Uncharacterized membrane protein YrrS (yrrS) in Bacillus subtilis

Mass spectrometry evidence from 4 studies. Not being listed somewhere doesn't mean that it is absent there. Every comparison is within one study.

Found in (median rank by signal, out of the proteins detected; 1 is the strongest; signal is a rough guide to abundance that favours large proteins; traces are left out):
cultured cells; #790 of 1800 (3 studies, 550 to 800)
pellicle biofilm; #1100 of 2500 (1 study)

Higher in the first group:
Bacillus subtilis cultures grown in LB medium at 37 °C | 60 min at 54 °C vs before heat shock, ymcA deletion | 1.8x (n=3)